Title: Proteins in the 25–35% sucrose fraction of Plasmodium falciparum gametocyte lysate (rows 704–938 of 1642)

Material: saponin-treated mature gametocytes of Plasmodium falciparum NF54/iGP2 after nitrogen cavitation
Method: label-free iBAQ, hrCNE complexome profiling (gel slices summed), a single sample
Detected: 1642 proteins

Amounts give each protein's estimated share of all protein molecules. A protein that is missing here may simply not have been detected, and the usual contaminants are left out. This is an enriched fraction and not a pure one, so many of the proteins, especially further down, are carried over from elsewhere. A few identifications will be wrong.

Rank	Gene name	Accession	Protein name	Amount (ppm)
704	PF3D7_1361100	C0H5J6	Protein transport protein Sec24A	61
705	PF3D7_1402200	Q8IM67	Cytochrome c oxidase subunit ApiCOX19, putative	61
706	PF3D7_1412600	Q8ILW8	Deoxyhypusine synthase	61
707	PF3D7_1361800	A0A5K1K8J3	Glideosome-associated connector	61
708	LSM4	Q8IIT3	U6 snRNA-associated Sm-like protein LSm4	61
709	PF3D7_0922600	C0H551	Glutamine synthetase, putative	60
710	PF3D7_1013300	Q8IJR2	Uncharacterized protein	60
711	PF3D7_1234400	Q8I578	Microgamete surface protein MiGS, putative	60
712	PF3D7_1218600	Q8I5M2	Arginine--tRNA ligase	60
713	PF3D7_1401400	Q7KQM5	Early transcribed membrane protein 14.1	60
714	PF3D7_0505700	Q8I445	Uncharacterized protein	60
715	CLAG3.1	O77310	Cytoadherence-linked asexual protein 3.1	60
716	PF3D7_1017900	Q8IJM0	26S proteasome regulatory subunit p55, putative	60
717	PF3D7_1218500	Q8I5M3	Dynamin-like protein, putative	60
718	PF3D7_1011400	Q8IJT1	Proteasome subunit beta	60
719	PF3D7_1123500	Q8IIC8	Golgi protein 2	59
720	PF3D7_1416900	Q8ILS7	Prefoldin subunit 2, putative	59
721	PF3D7_0610800	C6KSV3	Transketolase	59
722	PF3D7_1368100	Q8ID28	26S proteasome regulatory subunit RPN11, putative	59
723	PF3D7_0629200	C6KTC7	DnaJ protein, putative	59
724	PF3D7_0413600	Q8I1V1	26S protease regulatory subunit 6B, putative	58
725	PF3D7_0731600	Q8I6Z1	Acyl-CoA synthetase	58
726	PF3D7_0928100	Q8I2M8	Enkurin domain-containing protein	58
727	PF3D7_0213700	O96217	Protein FAM136A	58
728	PF3D7_0406400	C0H490	Cytosolic glyoxalase II	58
729	PF3D7_1115900	Q8IIK6	Palmitoyltransferase	58
730	PF3D7_0108800	Q8I254	Mitochondrial carrier protein, putative	57
731	PF3D7_1412300	Q8ILX1	Nuclear transport factor 2, putative	57
732	PF3D7_1426700	Q8ILJ7	Phosphoenolpyruvate carboxylase	57
733	PF3D7_1458100	Q8IKQ0	Protein PET117, putative	57
734	PFE1445c	Q8I3H7	T-cell immunomodulatory protein homolog	57
735	PGK	P27362	Phosphoglycerate kinase	57
736	PF3D7_0204200	Q8I665	Uncharacterized protein	57
737	PF3D7_0102200	Q8I0U6	Ring-infected erythrocyte surface antigen	57
738	PF3D7_0631000	C6KTE5	Tetratricopeptide repeat protein, putative	57
739	PF3D7_0204500	O96142	Aspartate aminotransferase	57
740	PDX2	Q8IIK4	Pyridoxal 5'-phosphate synthase subunit PDX2	57
741	PF3D7_1226300	Q8I5F4	Haloacid dehalogenase-like hydrolase, putative	56
742	PF3D7_1463300	Q8IKK3	DNA polymerase alpha subunit B	56
743	PF3D7_0207700	O96164	Serine repeat antigen 4	56
744	GluPho	Q8IKU0	Bifunctional glucose-6-phosphate 1-dehydrogenase/6-phosphogluconolactonase	56
745	PF3D7_1333400	C0H5F2	AMMECR1 domain-containing protein	56
746	PF3D7_0929900	C0H574	Uncharacterized protein	56
747	PF3D7_1331700	Q8IE10	Glutamine--tRNA ligase	55
748	PF3D7_0205900	O96153	26S proteasome regulatory subunit RPN1, putative	55
749	PF3D7_0715900	Q8IBU1	Cation diffusion facilitator family protein, putative	55
750	PF3D7_1369500	A0A5K1K8X7	Uncharacterized protein	55
751	PF3D7_0800600	Q8IAK5	PRESAN domain-containing protein	55
752	PF3D7_1421900	Q8ILN2	Copper transport protein	54
753	PF3D7_0212000	O96200	GDP-fructose:GMP antiporter, putative	54
754	PF3D7_1028200	Q8IJC2	RING zinc finger protein, putative	54
755	SufC	Q8ILW0	Iron-sulfur cluster assembly protein SufC	53
756	PF3D7_1229300	Q8I5C6	Rhoptry protein	53
757	PF3D7_1225800	Q8I5F9	Ubiquitin-activating enzyme E1	53
758	PF3D7_0202400	O96127	Translation-enhancing factor	53
759	PF3D7_1030500	Q8IJA0	26S proteasome regulatory subunit RPN9, putative	52
760	PF3D7_0811100	Q8IAU6	Mitochondrial carrier protein, putative	52
761	PF3D7_1138500	Q8IHY0	Protein phosphatase PPM2	52
762	PF3D7_0217900	O96259	HotDog ACOT-type domain-containing protein	52
763	DPAP1	Q8IIJ9	Dipeptidyl aminopeptidase 1	51
764	PF3D7_0319600	O97319	Elongation factor 1-delta, putative	51
765	PF3D7_0830500	Q8IBD1	Sporozoite and liver stage tryptophan-rich protein, putative	51
766	PF3D7_0720500	C0H4N9	Uncharacterized protein	51
767	PF3D7_0527000	Q8I3J5	DNA replication licensing factor MCM3	51
768	PF3D7_1306400	Q8IEQ1	26S protease regulatory subunit 10B, putative	51
769	PF3D7_1351100	Q8IDI8	Uncharacterized protein	50
770	PF3D7_0936000	Q8I2G0	Ring-exported protein 2	50
771	PF3D7_0913300	Q8I319	NAD(+) kinase	50
772	PFS230P	O96175	Male gametocyte surface protein P230p	50
773	PF3D7_0308300	O77324	Uncharacterized protein	50
774	PF3D7_1417800	Q8ILR7	DNA replication licensing factor MCM2	50
775	PF3D7_1125200	A0A143ZYV5	Ubiquitin-like domain-containing protein	50
776	PF3D7_1308200	Q8IEN3	Carbamoyl phosphate synthetase	50
777	PF3D7_1319000	Q8IEC6	Uncharacterized protein	50
778	PF3D7_1238000	A0A144A0I2	COPI associated protein, putative	50
779	PF3D7_1315600	C0H5B7	CDP-diacylglycerol--inositol 3-phosphatidyltransferase	49
780	PF3D7_0921000.1	Q8I2U3	Ubiquitin-conjugating enzyme E2, putative	49
781	PF3D7_1355900	Q8IDE3	RWD domain-containing protein, putative	49
782	PF3D7_1201000	Q8I635	Plasmodium RESA N-terminal domain-containing protein	49
783	VPS26	Q8I4T1	Vacuolar protein sorting-associated protein 26	49
784	PF3D7_0908000	C0H524	Plasma membrane protein 1, putative	49
785	PF3D7_0810700	A0A143ZWS9	Uncharacterized protein	49
786	PF3D7_0608400	C6KST2	Uncharacterized protein	49
787	PF3D7_1426000	Q8ILK3	60S ribosomal protein L21	49
788	PF3D7_0521400	Q8I3P8	SUN domain-containing protein	49
789	PF3D7_0315100	O97266	Eukaryotic translation initiation factor 4E	48
790	PF3D7_1341300	C0H5G3	60S ribosomal protein L18-2, putative	48
791	PF3D7_1007900	Q8IJW4	Eukaryotic translation initiation factor 3 subunit D	48
792	PF3D7_1461900	Q8IKL5	Valine--tRNA ligase	48
793	PF3D7_0811600	Q8IAV1	Uncharacterized protein	48
794	PFF0160c	Q08210	Dihydroorotate dehydrogenase (quinone), mitochondrial	48
795	PF3D7_1342800	Q8IDR1	Phosphoenolpyruvate carboxykinase (ATP)	47
796	PF3D7_1437700	Q8IL89	Succinyl-CoA ligase, putative	47
797	PF3D7_1241900	Q8I510	Tetratricopeptide repeat protein, putative	47
798	PF3D7_0621900	C6KT56	Signal recognition particle subunit SRP68	47
799	PF3D7_1128100	Q8II82	Prefoldin subunit 5, putative	47
800	PF3D7_0810000	Q8IAT5	Acyl-CoA binding protein, putative	47
801	PF3D7_1136400	Q8II00	Signal recognition particle subunit SRP72, putative	47
802	PF3D7_1213700	Q8I5R8	DNA-directed RNA polymerases I, II, and III subunit RPABC3	47
803	PF3D7_1124700	Q8IIB6	GrpE protein homolog	47
804	PF3D7_1103800	Q8IIW4	CCR4-NOT transcription complex subunit 1, putative	47
805	PF3D7_1366800	C0H5K9	Phosphatidylserine synthase, putative	47
806	PF3D7_0623500	C6KT71	Superoxide dismutase	46
807	PF3D7_1311500	Q8IEK3	26S protease regulatory subunit 7, putative	46
808	PF3D7_1464900	Q8IKI9	ATP-dependent zinc metalloprotease FTSH, putative	46
809	PF3D7_1367700	Q8ID31	Alanine--tRNA ligase	46
810	PF3D7_1128200	Q8II81	Multiprotein-bridging factor 1, putative	46
811	PF3D7_1111900	Q8IIP4	Ubiquitinyl hydrolase 1	46
812	PF3D7_0216000	O96239	DEAD/DEAH box helicase, putative	45
813	PF3D7_0512200	Q8I3Y4	Glutathione synthetase	45
814	PF3D7_1243000	Q8I4Z9	Syntaxin, Qa-SNARE family	45
815	PF3D7_1363400	A0A5K1K8W0	Polyubiquitin binding protein, putative	45
816	PF3D7_0508800	Q8I415	Single-stranded DNA-binding protein	44
817	PF3D7_0414600	Q8I1U2	Acylated pleckstrin-homology domain-containing protein, putative	44
818	PF3D7_0220000	O96275	Liver stage antigen 3	44
819	PF3D7_1127300	Q8II90	tRNA (guanine-N(7)-)-methyltransferase	44
820	PF3D7_1106000	Q8IIU3	RuvB-like helicase	44
821	PF3D7_1410100	Q8ILZ4	Alpha/beta hydrolase, putative	44
822	PF3D7_0904000	Q8I3A9	GTPase-activating protein, putative	43
823	prx	Q5MYR6	1-cys peroxiredoxin	43
824	PF3D7_1304300	Q8IES2	Uncharacterized protein	43
825	PF3D7_0309500	O77330	Asparagine synthetase [glutamine-hydrolyzing], putative	43
826	PF3D7_1355600	Q8IDE6	PhIL1 interacting protein PIP1	43
827	PF3D7_0825900	Q8IB92	Uncharacterized protein	43
828	PF3D7_1127600	Q8II87	CRAL/TRIO domain-containing protein, putative	43
829	SERA6	Q9TY96	Serine-repeat antigen protein 6	43
830	PF3D7_0922200	Q7K6A4	S-adenosylmethionine synthase	43
831	PF3D7_1023000	Q8IJH5	Uncharacterized protein	43
832	PF3D7_0311600	O77351	Dolichyl-diphosphooligosaccharide--protein glycosyltransferase subunit 1	43
833	PF3D7_0703100	Q8IC39	Cytosolic iron-sulfur assembly component 2, putative	43
834	PF3D7_1317100	Q8IEE5	DNA helicase	42
835	PF3D7_1251000	A0A144A1J3	HSP20-like chaperone, putative	42
836	PF3D7_0532400	Q8I3F0	Lysine-rich membrane-associated PHISTb protein	42
837	PF3D7_0731800	C0H4Q4	Alpha/beta hydrolase, putative	42
838	PF3D7_1135900	Q8II05	3-oxo-5-alpha-steroid 4-dehydrogenase, putative	42
839	PF3D7_1368900	A0A5K1K9A4	Arabinogalactan protein	42
840	PF3D7_0617300	C6KT14	RRM domain-containing protein	41
841	PF3D7_0918300	Q8I2X0	Eukaryotic translation initiation factor 3 subunit F, putative	41
842	PF3D7_0809250	A0A5K1K8Z8	Uncharacterized protein	41
843	PF3D7_1322800	A0A5K1K836	Uncharacterized protein	41
844	PF3D7_1306200	Q8IEQ3	Alpha/beta hydrolase	41
845	PF3D7_1243600	Q8I4Z4	Translation initiation factor SUI1, putative	41
846	PF3D7_0721400	Q8IBN7	Rhoptry protein, putative	40
847	PF3D7_1143400	Q8IHT2	Eukaryotic translation initiation factor 4C	40
848	PF3D7_0104100	Q8I299	Putative iron transporter	40
849	PF3D7_1104000	Q8IIW2	Phenylalanine--tRNA ligase	40
850	PF3D7_1202900	Q8I616	High mobility group protein B1	40
851	PF3D7_0310300	C0H469	Phosphoglycerate mutase, putative	40
852	PF3D7_1349100	Q8IDK8	Nucleoside diphosphate hydrolase, putative	39
853	PF3D7_1324400	Q8IE73	PRELI domain-containing protein, putative	39
854	PF3D7_0814000	Q8IAX6	60S ribosomal protein L13	39
855	PF3D7_1407500	Q8IM19	Multifunctional methyltransferase subunit TRM112, putative	39
856	coI	Q7HP04	Cytochrome c oxidase subunit 1	39
857	LSM8	C0H4Y9	U6 snRNA-associated Sm-like protein LSm8	39
858	SUB2	Q8IHZ5	Subtilisin-like protease 2	39
859	PF3D7_1123900	Q8IIC4	Ribonucloprotein	38
860	PF3D7_1135000.1	Q8II14	PQ-loop repeat-containing protein	38
861	PF3D7_1360000	A0A5K1K943	ATP synthase-associated protein, putative	38
862	PF3D7_0907400	Q8I377	ATP-dependent protease ATPase subunit ClpY	38
863	PF3D7_0520800	A0A5K1K8L5	Uncharacterized protein	38
864	PF3D7_1131100	Q8II53	Serpentine receptor, putative	38
865	PF3D7_1244600	Q8I4Y5	ADP-ribosylation factor GTPase-activating protein	38
866	PF3D7_0305700	O97241	Ubiquitin-conjugating enzyme E2, putative	38
867	PF3D7_1135400	Q8II11	Uncharacterized protein	38
868	PF3D7_1116900	A0A144A0T9	Uncharacterized protein	38
869	PF3D7_1419700	Q8ILQ3	eIF3h_C domain-containing protein	38
870	GBP130	Q8I6U8	Glycophorin-binding protein 130	38
871	PF3D7_0605100	C6KSP9	RNA-binding protein, putative	38
872	PF3D7_1323400	Q8IE82	60S ribosomal protein L23	38
873	PF3D7_0907700	Q8I374	Proteasome activator 28 subunit beta, putative	37
874	PF3D7_0727800	Q8IBH9	Cation transporting ATPase, putative	37
875	PF3D7_1242800	Q8I501	Rab GDP dissociation inhibitor	37
876	PF3D7_0607000	C6KSR8	Translation initiation factor IF-2, putative	37
877	PF3D7_0319900	O97279	Uncharacterized protein	37
878	PF3D7_0109800	Q8I246	Phenylalanine--tRNA ligase	37
879	PF3D7_1464600	Q8IKJ1	Serine/threonine protein phosphatase UIS2, putative	36
880	PF3D7_1445100	Q8IL22	Histidine--tRNA ligase	36
881	PF3D7_1367000	Q8ID38	Suppressor of kinetochore protein 1, putative	36
882	PF3D7_1123400	Q8IIC9	Translation elongation factor EF-1, subunit alpha, putative	36
883	PF3D7_0109950	A0A143ZXB9	Uncharacterized protein	36
884	PF3D7_1346400	C0H5H6	VPS13 domain-containing protein, putative	36
885	PF3D7_0409600	Q9U0J0	Replication protein A1, large subunit	36
886	PF3D7_0404300	Q8I1Y6	RanBD1 domain-containing protein	36
887	PF3D7_0318100	O77376	Stomatin-like protein, putative	36
888	PF3D7_0216400	O96243	Vacuolar protein sorting-associated protein 45	35
889	PF3D7_0920000	C0H545	Elongation of fatty acids protein	35
890	PF3D7_0810200	Q8IAT7	ABC1 family, putative	35
891	PF3D7_1119800	Q8IIG9	Alternative splicing factor ASF-1, putative	35
892	PF3D7_1356200	Q8IDE0	Mitochondrial import inner membrane translocase subunit TIM23, putative	35
893	PF3D7_1108500	Q8IIR8	Succinate--CoA ligase	35
894	PF3D7_1110500	Q8IIQ6	Vacuolar protein sorting-associated protein 35	35
895	PF3D7_0500800	Q8I492	Mature parasite-infected erythrocyte surface antigen	35
896	PF3D7_0612100	C6KSW5	Eukaryotic translation initiation factor 3 subunit L	35
897	PF3D7_1436000	Q8ILA4	Glucose-6-phosphate isomerase	34
898	PF3D7_0210000	O96183	Secretory complex protein 61 gamma subunit	34
899	PF3D7_1437000	Q8IL96	N-acetyltransferase, GNAT family, putative	34
900	PF3D7_1340600	A0A5K1K8J0	RNA lariat debranching enzyme, putative	34
901	PF3D7_1406600	Q8IM28	ATP-dependent Clp protease regulatory subunit ClpC	34
902	PF3D7_0103900	Q8I2A1	Parasite-infected erythrocyte surface protein	34
903	PF3D7_1122800	Q8IID5	Calcium-dependent protein kinase 6	33
904	PF3D7_1110700	A0A143ZXR3	Actin-like protein, putative	33
905	PF3D7_1361700	A0A5K1K9B3	Cytochrome c oxidase subunit 2, putative	33
906	PF3D7_0520200	Q8I3Q8	Mediator of RNA polymerase II transcription subunit 17, putative	33
907	PF3D7_1108700	Q8IIR6	DnaJ homolog subfamily C member 16	33
908	PF3D7_1473200	Q8IKA6	DnaJ protein, putative	33
909	PF3D7_0810600	Q8IAU1	ATP-dependent RNA helicase DBP1, putative	33
910	PF3D7_1414800	Q8ILU8	Small nuclear ribonucleoprotein-associated protein B, putative	33
911	PF3D7_0602400	C6KSM4	Elongation factor G	32
912	PF3D7_0530000	Q8I3G7	Uncharacterized protein	32
913	PMX	Q8IAS0	Plasmepsin X	32
914	PF3D7_1413400	Q8ILW1	30S ribosomal protein S9, putative	32
915	PF3D7_0218500	O96265	Small nuclear ribonucleoprotein Sm D2	32
916	PF3D7_1450100	Q8IKX4	Signal recognition particle 54 kDa protein	31
917	PF3D7_1466800	Q8IKG9	NOC3p domain-containing protein	31
918	PF3D7_1404700	Q8IM47	Cysteine-rich small secreted protein CSS, putative	31
919	PF3D7_0904800	Q8I3A1	Replication protein A1, small	31
920	PF3D7_1019900	Q8IJK2	Autophagy-related protein	31
921	PF3D7_0522800	Q8I3N5	Pre-mRNA-splicing factor BUD31, putative	31
922	PF3D7_0720400	Q8IBP8	Apoptosis-inducing factor, putative	31
923	PF13_0023	Q8IER7	Probable DNA-directed RNA polymerase II subunit RPB11	30
924	PF3D7_0717900	Q8IBS1	Thioredoxin-like protein	30
925	PF3D7_1460100	Q8IKN0	FYVE and coiled-coil domain-containing protein	29
926	PF3D7_1035700	Q8IJ52	Duffy binding-like merozoite surface protein	29
927	PF3D7_1368600	Q8ID24	Mitochondrial import inner membrane translocase subunit TIM9, putative	29
928	PF3D7_0518200	C0H4E7	SWIB/MDM2 domain-containing protein	29
929	TRX3	Q4VWQ3	Thioredoxin 3	29
930	PF3D7_1430700	Q8ILF7	Glutamate dehydrogenase	29
931	PFE0570w	Q8I3Z1	MATH and LRR domain-containing protein PFE0570w	29
932	PF3D7_0816100	Q8IAZ8	Phosphopantothenoylcysteine decarboxylase, putative	28
933	FVRT1	Q8I3M7	Divalent metal transporter 1	28
934	PF3D7_0818600	A0A143ZYA4	BEM46-like protein, putative	28
935	PF3D7_1142600	Q8IHT9	60S ribosomal protein L35ae, putative	28
936	PF3D7_1476500	Q8IK71	Uncharacterized protein	28
937	PF12	C6KSX0	Merozoite surface protein P12	27
938	PF3D7_0829500	C0H4Z1	Uncharacterized protein	27